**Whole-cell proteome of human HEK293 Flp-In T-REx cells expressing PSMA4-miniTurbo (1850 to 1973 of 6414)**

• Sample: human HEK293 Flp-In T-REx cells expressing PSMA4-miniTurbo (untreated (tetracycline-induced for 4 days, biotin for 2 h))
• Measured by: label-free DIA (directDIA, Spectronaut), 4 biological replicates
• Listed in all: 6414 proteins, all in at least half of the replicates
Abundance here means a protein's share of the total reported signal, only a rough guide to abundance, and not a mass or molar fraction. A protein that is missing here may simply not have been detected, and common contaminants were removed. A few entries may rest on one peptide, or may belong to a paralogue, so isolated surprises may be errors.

| rank | gene | protein | abundance (%) |
| --- | --- | --- | --- |
| 1850 | OCLN | Occludin | 0.015 |
| 1851 | NR2C2AP | Nuclear receptor 2C2-associated protein | 0.015 |
| 1852 | CASP8 | Caspase-8 | 0.015 |
| 1853 | SNCA | Alpha-synuclein | 0.015 |
| 1854 | UBE2C | Ubiquitin-conjugating enzyme E2 C | 0.015 |
| 1855 | RAB5IF | GEL complex subunit OPTI | 0.015 |
| 1856 | HDHD5 | Haloacid dehalogenase-like hydrolase domain-containing 5 | 0.015 |
| 1857 | SCRN1 | Secernin-1 | 0.015 |
| 1858 | SCARB2 | Lysosome membrane protein 2 | 0.014 |
| 1859 | DNMT1 | DNA (cytosine-5)-methyltransferase 1 | 0.014 |
| 1860 | RPS24 | Small ribosomal subunit protein eS24 | 0.014 |
| 1861 | GRSF1 | G-rich sequence factor 1 | 0.014 |
| 1862 | TPR | Nucleoprotein TPR | 0.014 |
| 1863 | TUBG1 | Tubulin gamma-1 chain | 0.014 |
| 1864 | RNF185 | E3 ubiquitin-protein ligase RNF185 | 0.014 |
| 1865 | GEMIN5 | Gem-associated protein 5 | 0.014 |
| 1866 | CYFIP1 | Cytoplasmic FMR1-interacting protein 1 | 0.014 |
| 1867 | NCLN | BOS complex subunit NCLN | 0.014 |
| 1868 | ADD1 | Alpha-adducin | 0.014 |
| 1869 | SCCPDH | Saccharopine dehydrogenase-like oxidoreductase | 0.014 |
| 1870 | IRF2BP2 | Interferon regulatory factor 2-binding protein 2 | 0.014 |
| 1871 | NOC3L | Nucleolar complex protein 3 homolog | 0.014 |
| 1872 | PTCD3 | Small ribosomal subunit protein mS39 | 0.014 |
| 1873 | RMND1 | Required for meiotic nuclear division protein 1 homolog | 0.014 |
| 1874 | TEX264 | Testis-expressed protein 264 | 0.014 |
| 1875 | RBM15B | Putative RNA-binding protein 15B | 0.014 |
| 1876 | AGFG1 | Arf-GAP domain and FG repeat-containing protein 1 | 0.014 |
| 1877 | BRIX1 | Ribosome biogenesis protein BRX1 homolog | 0.014 |
| 1878 | POLR2G | DNA-directed RNA polymerase II subunit RPB7 | 0.014 |
| 1879 | ZYX | Zyxin | 0.014 |
| 1880 | UNC45A | Protein unc-45 homolog A | 0.014 |
| 1881 | TST | Thiosulfate sulfurtransferase | 0.014 |
| 1882 | GLRX | Glutaredoxin-1 | 0.014 |
| 1883 | SPCS2 | Signal peptidase complex subunit 2 | 0.014 |
| 1884 | UBE2O | (E3-independent) E2 ubiquitin-conjugating enzyme | 0.014 |
| 1885 | KCTD15 | BTB/POZ domain-containing protein KCTD15 | 0.014 |
| 1886 | TNPO3 | Transportin-3 | 0.014 |
| 1887 | ALDH16A1 | Aldehyde dehydrogenase family 16 member A1 | 0.014 |
| 1888 | SPTAN1 | Spectrin alpha chain, non-erythrocytic 1 | 0.014 |
| 1889 | SEC63 | Translocation protein SEC63 homolog | 0.014 |
| 1890 | F11R | Junctional adhesion molecule A | 0.014 |
| 1891 | COMT | Catechol O-methyltransferase | 0.014 |
| 1892 | FXN | Frataxin, mitochondrial | 0.014 |
| 1893 | TFCP2 | Alpha-globin transcription factor CP2 | 0.014 |
| 1894 | GK | Glycerol kinase | 0.014 |
| 1895 | TCERG1 | Transcription elongation regulator 1 | 0.014 |
| 1896 | TBCC | Tubulin-specific chaperone C | 0.014 |
| 1897 | CERS6 | Ceramide synthase 6 | 0.014 |
| 1898 | MAPRE2 | Microtubule-associated protein RP/EB family member 2 | 0.014 |
| 1899 | TMOD3 | Tropomodulin-3 | 0.014 |
| 1900 | TXN2 | Thioredoxin, mitochondrial | 0.014 |
| 1901 | BLTP1 | Bridge-like lipid transfer protein family member 1 | 0.014 |
| 1902 | VPS25 | Vacuolar protein-sorting-associated protein 25 | 0.014 |
| 1903 | GALNT2 | Polypeptide N-acetylgalactosaminyltransferase 2 | 0.014 |
| 1904 | MICOS13 | MICOS complex subunit MIC13 | 0.014 |
| 1905 | ARFGAP2 | ADP-ribosylation factor GTPase-activating protein 2 | 0.014 |
| 1906 | GINS3 | DNA replication complex GINS protein PSF3 | 0.014 |
| 1907 | DNPEP | Aspartyl aminopeptidase | 0.014 |
| 1908 | QNG1 | Queuosine 5'-phosphate N-glycosylase/hydrolase | 0.014 |
| 1909 | NCAPG | Condensin complex subunit 3 | 0.014 |
| 1910 | SREK1 | Splicing regulatory glutamine/lysine-rich protein 1 | 0.014 |
| 1911 | MED18 | Mediator of RNA polymerase II transcription subunit 18 | 0.014 |
| 1912 | GATD1 | Glutamine amidotransferase-like class 1 domain-containing protein 1 | 0.014 |
| 1913 | DCUN1D1 | DCN1-like protein 1 | 0.014 |
| 1914 | CUL4B | Cullin-4B | 0.014 |
| 1915 | TMTC3 | Protein O-mannosyl-transferase TMTC3 | 0.014 |
| 1916 | GSK3A | Glycogen synthase kinase-3 alpha | 0.014 |
| 1917 | SCO2 | Protein SCO2 homolog, mitochondrial | 0.014 |
| 1918 | LUC7L3 | Luc7-like protein 3 | 0.014 |
| 1919 | DCTN4 | Dynactin subunit 4 | 0.014 |
| 1920 | FTO | Alpha-ketoglutarate-dependent dioxygenase FTO | 0.014 |
| 1921 | SAMHD1 | Deoxynucleoside triphosphate triphosphohydrolase SAMHD1 | 0.014 |
| 1922 | RPL5 | Large ribosomal subunit protein uL18 | 0.014 |
| 1923 | GAPVD1 | GTPase-activating protein and VPS9 domain-containing protein 1 | 0.014 |
| 1924 | PUS1 | Pseudouridylate synthase 1 homolog | 0.014 |
| 1925 | NUP133 | Nuclear pore complex protein Nup133 | 0.014 |
| 1926 | COPS3 | COP9 signalosome complex subunit 3 | 0.014 |
| 1927 | VPS4A | Vacuolar protein sorting-associated protein 4A | 0.014 |
| 1928 | PTPN1 | Tyrosine-protein phosphatase non-receptor type 1 | 0.014 |
| 1929 | TOE1 | Target of EGR1 protein 1 | 0.014 |
| 1930 | CRYZ | Quinone oxidoreductase | 0.014 |
| 1931 | MMS19 | MMS19 nucleotide excision repair protein homolog | 0.014 |
| 1932 | FKBP9 | Peptidyl-prolyl cis-trans isomerase FKBP9 | 0.014 |
| 1933 | ELP3 | Elongator complex protein 3 | 0.014 |
| 1934 | BDH2 | Dehydrogenase/reductase SDR family member 6 | 0.014 |
| 1935 | GTF3C5 | General transcription factor 3C polypeptide 5 | 0.014 |
| 1936 | NXF1 | Nuclear RNA export factor 1 | 0.014 |
| 1937 | TMEM205 | Transmembrane protein 205 | 0.014 |
| 1938 | NAT10 | RNA cytidine acetyltransferase | 0.014 |
| 1939 | HSBP1 | Heat shock factor-binding protein 1 | 0.014 |
| 1940 | ATP6AP2 | Renin receptor | 0.014 |
| 1941 | GRHPR | Glyoxylate reductase/hydroxypyruvate reductase | 0.014 |
| 1942 | NUP37 | Nucleoporin Nup37 | 0.014 |
| 1943 | DHX16 | Pre-mRNA-splicing factor ATP-dependent RNA helicase DHX16 | 0.014 |
| 1944 | RIMOC1 | RAB7A-interacting MON1-CCZ1 complex subunit 1 | 0.014 |
| 1945 | IGF2BP2 | Insulin-like growth factor 2 mRNA-binding protein 2 | 0.014 |
| 1946 | NIP7 | 60S ribosome subunit biogenesis protein NIP7 homolog | 0.014 |
| 1947 | CD2AP | CD2-associated protein | 0.014 |
| 1948 | HINT2 | Adenosine 5'-monophosphoramidase HINT2 | 0.014 |
| 1949 | CISD1 | CDGSH iron-sulfur domain-containing protein 1 | 0.014 |
| 1950 | PAK4 | Serine/threonine-protein kinase PAK 4 | 0.014 |
| 1951 | CELF2 | CUGBP Elav-like family member 2 | 0.014 |
| 1952 | RELA | Transcription factor p65 | 0.014 |
| 1953 | DDX50 | ATP-dependent RNA helicase DDX50 | 0.014 |
| 1954 | RTN3 | Reticulon-3 | 0.014 |
| 1955 | COPG2 | Coatomer subunit gamma-2 | 0.014 |
| 1956 | BUD23 | 18S rRNA (guanine-N(7))-methyltransferase | 0.014 |
| 1957 | CD276 | CD276 antigen | 0.014 |
| 1958 | EIF2D | Eukaryotic translation initiation factor 2D | 0.014 |
| 1959 | HDAC2 | Histone deacetylase 2 | 0.014 |
| 1960 | SYTL4 | Synaptotagmin-like protein 4 | 0.014 |
| 1961 | MBD3 | Methyl-CpG-binding domain protein 3 | 0.014 |
| 1962 | NUDC | Nuclear migration protein nudC | 0.014 |
| 1963 | ALG12 | Dol-P-Man:Man(7)GlcNAc(2)-PP-Dol alpha-1,6-mannosyltransferase | 0.014 |
| 1964 | RNMT | mRNA cap guanine-N(7) methyltransferase | 0.014 |
| 1965 | NIT2 | Omega-amidase NIT2 | 0.014 |
| 1966 | LLGL1 | Lethal(2) giant larvae protein homolog 1 | 0.014 |
| 1967 | CHMP4A | Charged multivesicular body protein 4a | 0.014 |
| 1968 | VAMP3 | Vesicle-associated membrane protein 3 | 0.014 |
| 1969 | GAR1 | H/ACA ribonucleoprotein complex subunit 1 | 0.014 |
| 1970 | CNN3 | Calponin-3 | 0.014 |
| 1971 | TPRKB | EKC/KEOPS complex subunit TPRKB | 0.014 |
| 1972 | UCK2 | Uridine-cytidine kinase 2 | 0.014 |
| 1973 | RBBP9 | Serine hydrolase RBBP9 | 0.014 |